**Rattus norvegicus Sbk2 – Serine/threonine-protein kinase SBK2**

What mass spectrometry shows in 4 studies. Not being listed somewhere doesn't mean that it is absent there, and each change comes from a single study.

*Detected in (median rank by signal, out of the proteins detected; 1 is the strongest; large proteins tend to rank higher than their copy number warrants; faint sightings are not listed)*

- muscle [no. 430 of 1400 (1 study)]
- left atrium [no. 1400 of 5600 (1 study)]
- right atrium [no. 1400 of 5700 (1 study)]
- heart [no. 4200 of 6500 (2 studies)]

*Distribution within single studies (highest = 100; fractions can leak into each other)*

- right atrium 100, left atrium 91, right ventricle 4, left ventricle 2

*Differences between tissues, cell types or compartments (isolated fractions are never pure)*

- heart tissue of rats | left atrium vs left ventricle | 39x higher (n=3)
- Rattus norvegicus | skeletal muscle vs liver, both fresh frozen | quantified only in muscle frozen (n=4)
- heart tissue of rats | right atrium vs right ventricle | 28x higher (n=3)